## Danio rerio atp6v0a1b, V-type proton ATPase subunit a [A0A8M3AYX3]

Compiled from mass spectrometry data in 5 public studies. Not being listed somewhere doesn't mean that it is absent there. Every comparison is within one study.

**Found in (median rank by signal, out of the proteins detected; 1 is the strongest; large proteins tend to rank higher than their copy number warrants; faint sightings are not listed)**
  telencephalon	#150 of 700 (1 study)
  larva	#450 of 6000 (1 study)
  tectum and habenula	#250 of 720 (1 study)
  embryo	#2500 of 7700 (1 study)
  eye	#1600 of 2700 (1 study)
  atrium	#3600 of 5300 (1 study)

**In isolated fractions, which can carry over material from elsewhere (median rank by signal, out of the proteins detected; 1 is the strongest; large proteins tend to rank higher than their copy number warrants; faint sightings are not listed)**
  retina photoreceptors, outer segments	#250 of 1000 (1 study)